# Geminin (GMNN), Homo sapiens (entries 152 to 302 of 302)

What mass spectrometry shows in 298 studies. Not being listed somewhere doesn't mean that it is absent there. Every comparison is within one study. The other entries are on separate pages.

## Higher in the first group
indisulam (24 h) vs DMSO [human HCT116 cells]: 2.1x (n=6)
chronic heat stress 39 °C for 1 day vs 37 °C, wild type [human HEK293T cells]: 1.9x (n=3)
chronic heat stress 39 °C for 4 days vs 37 °C, Hsp90α knockout [human HEK293T cells]: 1.7x (n=3)
MG132 vs DMSO in complete medium [human HEK293T cells]: 2.6x (n=4)
MLN4924 vs DMSO in complete medium [human HEK293T cells]: 2.3x (n=4)
MG132 vs DMSO in cysteine-free medium [human HEK293T cells]: 2x (n=4)
MLN4924 vs DMSO in cysteine-free medium [human HEK293T cells]: 2x (n=4)
6 h (S phase) vs 0 h after release from palbociclib arrest [human hTERT-RPE-1 cells synchronised with palbociclib]: 2.8x (n=2)
10 h (G2) vs 0 h after release from palbociclib arrest [human hTERT-RPE-1 cells synchronised with palbociclib]: 3.5x (n=2)
15 h (M/early G1) vs 0 h after release from palbociclib arrest [human hTERT-RPE-1 cells synchronised with palbociclib]: 2.8x (n=2)
8 uM Bortezomib (4 h) vs untreated, proliferative cells [human IMR90 lung fibroblasts]: 1.8x (n=4)
8 uM Bortezomib (4 h) vs untreated, senescent cells [human IMR90 lung fibroblasts]: 1.9x (n=4)
iPSC 201B7 vs parental dermal fibroblasts [human induced pluripotent stem cells 201B7 vs human dermal fibroblasts HDF1388 in culture]: quantified only in iPSC (n=3)
pitavastatin plus GGPP vs pitavastatin alone, in BRAF-inhibitor resistant cells [human K029A melanoma cells]: 2.3x (n=3)
squamous cell carcinoma vs adenocarcinoma [early-stage non-small cell lung cancer tumours]: 1.4x (n=32)
large cell carcinoma vs adenocarcinoma [early-stage non-small cell lung cancer tumours]: 1.4x (n=22)
large cell neuroendocrine carcinoma vs adenocarcinoma [early-stage non-small cell lung cancer tumours]: 2.1x (n=10)
long-term estrogen-deprived (LTED) vs parental, both serum-starved and unstimulated [human MCF7 breast cancer cells]: 1.8x (n=3)
CD44 siRNA knockdown vs control [human MDA-MB-468 breast cancer cells]: 1.4x (n=3)
5 uM brequinar (24 h) vs DMSO [human PaTu-8902 pancreatic cancer cells]: 1.3x (n=3)
5 uM brequinar (7 days) vs DMSO [human PaTu-8902 pancreatic cancer cells]: 1.4x (n=3)
5 uM brequinar (24 h) vs DMSO [human PaTu-8988T pancreatic cancer cells]: 2x (n=3)
chemotherapy vs DMSO [human SW620 colorectal adenocarcinoma cells expressing HLA-A*03:01]: 1.7x (n=3)
DON vs untreated [human U1 promonocytic cells latently infected with HIV-1]: 1.3x (n=3)
temozolomide for 3 days vs untreated [human U251 glioblastoma cells under continuous temozolomide treatment]: 2.4x (n=5)
temozolomide for 6 days vs untreated [human U251 glioblastoma cells under continuous temozolomide treatment]: 2.4x (n=5)
temozolomide for 21 days vs untreated [human U251 glioblastoma cells under continuous temozolomide treatment]: 1.8x (n=5)

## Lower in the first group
6 Gy irradiation (48 h) vs untreated, in PBRM1 knockout cells [human 1BR3-hTERT immortalized fibroblasts]: 9.2x (n=2)
gemcitabine plus JNK-IN-8 vs gemcitabine alone [human A375 melanoma cells]: 1.9x (n=3)
vemurafenib (24 h) vs untreated [human A375 melanoma cells]: quantified only in untreated (n=3)
riboflavin-deficient vs 1 µM riboflavin medium, 144 h [human A375 melanoma cells]: 2.9x (n=5)
gefitinib (24 h) vs untreated, both with control siRNA [human A431 epidermoid carcinoma cells]: 1.4x (n=3)
gefitinib (48 h) vs untreated, both with control siRNA [human A431 epidermoid carcinoma cells]: 2x (n=3)
gefitinib (48 h) vs untreated, both with BCL6 siRNA [human A431 epidermoid carcinoma cells]: 1.6x (n=3)
differentiated cells vs stem cells [differentiated epithelial cells of human colon organoids grown in vitro vs stem cells of human colon organoids grown in vitro]: 1.6x (n=3)
interferon gamma (600 ng/ml, 48 h) vs DMSO vehicle control [colorectal cancer patient-derived organoid cells expanded in culture]: 2.9x (n=3)
cortical organoids (IDMA medium) vs undifferentiated iPSCs [10-week cortical organoids differentiated from human induced pluripotent stem cells vs human induced pluripotent stem cells (UCLiOO017-A-1 line)]: quantified only in iPSC (n=3)
covalent PIN1 inhibitor CL41 vs DMSO [cultured human cells]: 1.3x (n=2)
Torin plus ATR inhibitor vs Torin alone [cultured human cells (FamB set)]: 1.7x (n=4)
FBL knockdown vs scrambled control, 96 h [cultured human cells]: 1.7x (n=3)
14 days of differentiation (PBS) vs undifferentiated [human neural stem cells differentiated in culture for 14 days vs human neural stem cells in culture]: 1.7x (n=3)
WEHI-092 (6 h) vs DMSO [human DLD-1 colorectal adenocarcinoma cells]: 1.7x (n=5)
embryoid body differentiation vs undifferentiated stem cells [embryoid bodies differentiated from human H9 embryonic stem cells vs human H9 embryonic stem cells]: 1.9x (n=3)
embryoid body differentiation vs undifferentiated stem cells [embryoid bodies differentiated from human HS980 embryonic stem cells vs human HS980 embryonic stem cells]: 2.2x (n=3)
orthochromatic stage vs polychromatophilic stage [FACS-sorted erythroid cells from in vitro differentiation of human CD34+ hematopoietic stem and progenitor cells]: quantified only in Poly (n=4)
doxycycline-induced EWSR1-FLI1 knockdown vs untreated [human EW-7 Ewing sarcoma cells with doxycycline-inducible EWSR1-FLI1 shRNA]: 1.6x (n=3)
gefitinib-resistant HCC827/GR vs parental HCC827 [human HCC827 lung adenocarcinoma cells]: quantified only in HCC827 parental (n=3)
TGFB1 (10 ng/mL, 48 h) vs untreated [human HCCLM3 hepatocellular carcinoma cells]: 4.3x (n=3)
ATP5MG-tFT expression vs no fusion protein [human HEK293 Flp-In T-REx cells]: 1.5x (n=4)
BI03058451 (1 µM, 24 h) vs DMSO [human HEK293 cells]: 3.5x (n=3)
cycloheximide (100 µg/ml, 24 h) vs DMSO [human HEK293 cells]: 3.1x (n=3)
CC-885 (1 µM, 24 h) vs DMSO [human HEK293 cells]: 3x (n=3)
abasic-modified miR-34a vs negative control siRNA [human HEK293T cells]: 1.4x (n=5)
cysteine-free vs cysteine-containing medium, non-targeting siRNA [human HEK293T cells]: 1.6x (n=3)
14 days on 3D PDMS scaffolds vs day 0 [CD34-positive hematopoietic stem cells from mobilized peripheral blood of healthy donors, expanded in vitro]: 2.2x (n=4)
diclofenac vs DMSO vehicle [human HepG2 hepatoma cells]: 1.5x (n=3)
narciclasine (24 h) vs DMSO [human HMC3 microglial cells]: 1.5x (n=3)
Torin2 (24 h) vs DMSO [human HMC3 microglial cells]: 2x (n=3)
PSTK knockout vs wild type, both treated with BSO [human HT-1080 cells]: 1.8x (n=5)
PHD2 and GSTP1 double knockout vs control [human HT29 colorectal cancer cells]: 3.1x (n=3)
DMAG-17 (3 days) vs untreated [proliferative early-passage human IMR90 lung fibroblasts]: 2.1x (n=3)
hydrogen peroxide (2 h, lysed 24 h later) vs untreated [proliferative early-passage human IMR90 lung fibroblasts]: quantified only in untreated (n=3)
replicative senescent vs proliferative cells [human IMR90 lung fibroblasts]: 1.6x (n=4)
replicative senescence vs proliferative cells [human IMR90 lung fibroblasts]: 2.9x (n=4)
replicative senescence vs proliferative [human IMR90 lung fibroblasts]: 1.8x (n=4)
replicative senescence vs proliferative, both treated with 8 uM Bortezomib for 4 h [human IMR90 lung fibroblasts]: 1.7x (n=4)
day 2 vs day 0 of neuronal differentiation [H9 human embryonic stem cells differentiating into induced neurons by NGN2 induction]: 1.5x (n=2)
day 4 vs day 0 of neuronal differentiation [H9 human embryonic stem cells differentiating into induced neurons by NGN2 induction]: 2.9x (n=2)
day 6 vs day 0 of neuronal differentiation [H9 human embryonic stem cells differentiating into induced neurons by NGN2 induction]: 2.6x (n=2)
day 8 vs day 0 of neuronal differentiation [H9 human embryonic stem cells differentiating into induced neurons by NGN2 induction]: 3.7x (n=2); this study has 2 more such comparisons
day 7 of neuronal induction vs undifferentiated iPSCs [human iPSC-derived cells carrying doxycycline-inducible NGN2, cultured feeder-free]: quantified only in iPSC (n=3)
day 14 of neuronal induction vs undifferentiated iPSCs [human iPSC-derived cells carrying doxycycline-inducible NGN2, cultured feeder-free]: 13x (n=3)
iPSC-derived endothelial cells (day 21) vs undifferentiated iPSCs [human iPSC-derived endothelial cells vs human induced pluripotent stem cells]: quantified only in iPSC (n=3)
day 3 of neuronal differentiation vs undifferentiated iPSCs [human KOLF2.1J iPSCs differentiated into neurons in culture]: 2.6x (n=5)
day 7 of neuronal differentiation vs undifferentiated iPSCs [human KOLF2.1J iPSCs differentiated into neurons in culture]: quantified only in day 0 (n=5)
day 14 of neuronal differentiation vs undifferentiated iPSCs [human KOLF2.1J iPSCs differentiated into neurons in culture]: 3.8x (n=5)
day 28 of neuronal differentiation vs undifferentiated iPSCs [human KOLF2.1J iPSCs differentiated into neurons in culture]: quantified only in day 0 (n=5)
day 5 vs day 0 of doxycycline-induced NGN3 differentiation [human NGN3-inducible iPSC-derived neurons (NGN3m line) differentiated in culture]: quantified only in Day 0 (n=3)
day 5 vs day 3 of doxycycline-induced NGN3 differentiation [human NGN3-inducible iPSC-derived neurons (NGN3m line) differentiated in culture]: quantified only in Day 3 (n=3)
day 4 of differentiation vs day 0 iPSCs [human Ff-I01 iPSCs differentiated into hepatocyte-like cells in 2D culture]: 3.9x (n=2)
day 7 of differentiation vs day 0 iPSCs [human Ff-I01 iPSCs differentiated into hepatocyte-like cells in 2D culture]: 5.3x (n=3)
day 9 of differentiation vs day 0 iPSCs [human Ff-I01 iPSCs differentiated into hepatocyte-like cells in 2D culture]: 4.7x (n=3)
day 11 of differentiation vs day 0 iPSCs [human Ff-I01 iPSCs differentiated into hepatocyte-like cells in 2D culture]: 8.6x (n=3); this study has 2 more such comparisons
pitavastatin (24 h) vs DMSO, in BRAF-inhibitor resistant cells [human K029A melanoma cells]: 2.2x (n=3)
chronic BRAF-inhibitor resistant vs parental, both DMSO-treated [human K029A melanoma cells]: 1.8x (n=3)
imatinib-resistant ImR vs parental K562, both drug-free [human K562 chronic myeloid leukemia cells and their imatinib-resistant derivative ImR]: 1.7x (n=4)
imatinib vs untreated in K562 [human K562 chronic myeloid leukemia cells and their imatinib-resistant derivative ImR]: 2.3x (n=4)
compound T (48 h) vs DMSO [human LNCaP cells]: quantified only in LNCaP DMSO (n=3)
day 15 of differentiation vs day 0, wild type [human LUHMES cells differentiated towards neurons in culture]: quantified only in WT day 0 (n=3)
CD44 siRNA knockdown vs control [human MDA-MB-231 breast cancer cells]: 1.8x (n=3)
palbociclib (7 days) vs DMSO, in serum-containing medium [human MDA-MB-231 breast cancer cells]: 6x (n=2)
palbociclib (7 days) vs DMSO, serum-free medium for the last 24 h [human MDA-MB-231 breast cancer cells]: 5.5x (n=3)
JPH203 vs untreated [human MIA PaCa-2 pancreatic cancer cells]: 1.7x (n=3)
E14 (1 µM, 18 h) vs DMSO [human MM.1S multiple myeloma cells]: 1.7x (n=4)
100 nM crenolanib vs DMSO control [human MOLM-14 acute myeloid leukemia cells]: 2.7x (n=3)
crenolanib plus HPI-1 combination vs DMSO control [human MOLM-14 acute myeloid leukemia cells]: 3.1x (n=3)
PROTAC 43 (100 nM, 5 h) vs DMSO [human MV4-11 leukemia cells]: 1.6x (n=4)
PROTAC 43 pretreatment vs DMSO pretreatment, both followed by a1dj (10 nM, 2 h) [human MV4-11 leukemia cells]: 1.6x (n=4)
IFN-γ (48 h) vs no IFN-γ, both with negative control siRNA [human NCI-H1944 lung adenocarcinoma cells]: 1.8x (n=3)
IFN-γ (48 h) vs no IFN-γ, both with PTP4A1 siRNA [human NCI-H1944 lung adenocarcinoma cells]: 2.4x (n=3)
compound T (48 h) vs DMSO [human NCI-H660 cells]: 2.1x (n=3)
doxycycline-induced CDS2 knockout vs DMSO vehicle [human OMM2.5 uveal melanoma cells expressing Cas9 with a doxycycline-inducible CDS2 sgRNA]: 3.6x (n=3)
RMC-7977 (24 h) vs DMSO [human PANC-1 pancreatic cancer cells]: 2.1x (n=3)
RMC-7977 (168 h) vs DMSO [human PANC-1 pancreatic cancer cells]: 2.3x (n=3)
sotorasib (3 days) vs DMSO [human pancreatic ductal adenocarcinoma cells]: 2.2x (n=3)
day 59 duct-like organoids vs day 13 pancreatic progenitors [pancreatic cells differentiated in vitro from human embryonic stem cell line HUES8]: 1.6x (n=3)
compound T (48 h) vs DMSO [human PC3 cells]: quantified only in PC3 DMSO (n=3)
doxycycline-induced EWSR1-FLI1 knockdown vs untreated [human RD-ES Ewing sarcoma cells with doxycycline-inducible EWSR1-FLI1 shRNA]: 1.7x (n=3)
day 3 vs day 0 of neuronal induction, 2D culture [human ReNcell neural stem cells differentiated into neurons]: 15x (n=2)
day 8 vs day 0 of neuronal induction, 2D culture [human ReNcell neural stem cells differentiated into neurons]: 8.8x (n=2)
day 18 vs day 0 of neuronal induction, 2D culture [human ReNcell neural stem cells differentiated into neurons]: 5.6x (n=2)
day 3 vs day 0 of neuronal induction, 3D culture [human ReNcell neural stem cells differentiated into neurons]: 9.2x (n=2)
day 8 vs day 0 of neuronal induction, 3D culture [human ReNcell neural stem cells differentiated into neurons]: 5.6x (n=2)
differentiated vs undifferentiated, wild type [human SH-SY5Y neuroblastoma cells]: 1.9x (n=3)
FT671 vs DMSO, undifferentiated [human SH-SY5Y neuroblastoma cells]: 2.4x (n=3)
retinoic acid then retinoic acid plus TPA in 10% FBS for 6 days vs undifferentiated [human SH-SY5Y neuroblastoma cells]: 7.6x (n=3)
differentiation for 10 days vs undifferentiated, wild type [human SH-SY5Y neuroblastoma cells]: quantified only in WT undifferentiated (n=3)
cysteine-free medium vs complete medium (24 h) [human SKBR3 cells]: 1.9x (n=4)
10-fold excess cysteine vs complete medium (24 h) [human SKBR3 cells]: 2.2x (n=3)
8 days vs 0 min of differentiation [human pluripotent stem cells differentiating into cerebral organoids]: 1.6x (n=4)
hypoxia vs normoxia, both at pH 6.4 [human SW1222 colorectal cancer cells]: 8.8x (n=3)
acidic pH 6.4 vs pH 7.4, both in hypoxia [human SW1222 colorectal cancer cells]: 4.8x (n=3)
SW620 vs SW480 cells [human SW620 colorectal adenocarcinoma cells vs human SW480 colorectal adenocarcinoma cells]: 1.6x (n=3)
Pladienolide B (1.5 nM, 48 h) vs untreated [human SW620 colorectal adenocarcinoma cells]: 1.5x (n=3)
Nutlin-3a (24 h) vs DMSO, in parental cells [human U2OS osteosarcoma cells]: 110x (n=10)
Nutlin-3a (24 h) vs DMSO, in RFX7 knock-out cells [human U2OS osteosarcoma cells]: 14x (n=10)
1 nM R1881 for 28 h vs DMSO [human VCaP prostate cancer cells after 2 days in hormone-deprived medium]: 1.7x (n=3)
TA shRNA knockdown vs no knockdown, both with doxycycline for 9 days [human WaGa Merkel cell carcinoma cells]: quantified only in control (n=3)
etoposide-resistant WERI-ETOR vs parental WERI-RB1 [human WERI-RB1 retinoblastoma cells]: 3.4x (n=5)

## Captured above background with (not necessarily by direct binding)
anti-FLAG (FLAG-TCF7L1) pull-down vs IgG control [chromatin immunoprecipitates from doxycycline-induced human H9-TCF7L1 embryonic stem cells]: quantified only in FLAG-TCF7L1 (n=3)
full-length RNPS1-TurboID vs NLS-TurboID control [streptavidin pull-downs of biotinylated proteins from human HEK293 Flp-In T-REx cells expressing FLAG-TurboID constructs]: quantified only in RNPS1 full-length (n=4)
anti-CCT3 IP vs mock IgG IP, cytoplasmic fraction [pull-downs from the cytoplasmic fraction of DSP-crosslinked human HEK293-F cells]: quantified only in cytoplasm CCT3 (n=4)
anti-CCT3 IP vs mock IgG IP, nuclear fraction [pull-downs from the nuclear fraction of DSP-crosslinked human HEK293-F cells]: quantified only in nucleus CCT3 (n=4)
MAFG miniTurbo pull-down (DMSO) vs NLS-miniTurbo control [streptavidin pull-downs of biotinylated proteins from human HEK293T cells expressing miniTurbo fusions]: quantified only in MAFG DMSO (n=2)
CXXC1 pull-down vs IgG control [anti-IgG, anti-CXXC1 and anti-SETD1 immunoprecipitations from human multiple myeloma cells]: quantified only in CXXC1 IP (n=4)
HA-FLAG-CCNF pull-down vs HA-FLAG-TBC1D7 pull-down [anti-HA pull-downs from human SH-SY5Y cells stably expressing HA-FLAG-tagged proteins]: quantified only in CCNF bait (n=3)
Cav-1 pull-down vs IgG isotype control pull-down [anti-Cav-1 pull-downs from human XG-21 myeloma cells vs anti-IgG isotype control pull-downs from human XG-21 myeloma cells]: quantified only in Cav-1 IP (n=5)

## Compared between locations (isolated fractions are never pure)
fibroblasts vs iPSCs [Homo sapiens]: 5.7x lower (n=3)
foreskin fibroblasts vs H9 embryonic stem cells [Homo sapiens]: 3x lower (n=3)
foreskin fibroblasts vs HS980 embryonic stem cells [Homo sapiens]: 2.7x lower (n=3)
immortalized HCMEC/D3 cells vs primary HBMVEC [Homo sapiens]: 5.9x higher (n=3)
nuclear fraction vs cytoplasmic fraction [Homo sapiens HEK293F cells]: 2.5x higher (n=4)
microsomes vs cell lysate [human HEK293T cells expressing cleavable epitope-tagged REEP5]: 1.5x lower (n=3)
HepG2 cells vs PH5CH hepatocytes [Homo sapiens]: 2x lower (n=3)
HLE cells vs PH5CH hepatocytes [Homo sapiens]: 2x lower (n=3)
hiPS cells vs HEK293 cells, both carrying inducible KRAB-dCas9 [Homo sapiens]: 15x lower (n=3)
RKO cells vs iPSCs [Homo sapiens]: 1.9x lower (n=3)

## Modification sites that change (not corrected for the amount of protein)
S36 phosphorylation (O75496): 10% serum (10 min) vs untreated [human BT-474 cells]: 4.8x lower (n=4)
S49 phosphorylation (O75496): DYRK1A(WT)-SFB overexpression vs parental [human RPE-1 retinal pigment epithelial cells]: 4.9x lower (n=4)
S49 phosphorylation (O75496): kinase-dead DYRK1A(K188R)-SFB vs wild-type DYRK1A-SFB overexpression [human RPE-1 retinal pigment epithelial cells]: 5.8x higher (n=4)
S85 phosphorylation (O75496): 10% serum (10 min) vs untreated [human BT-474 cells]: 4.1x lower (n=4)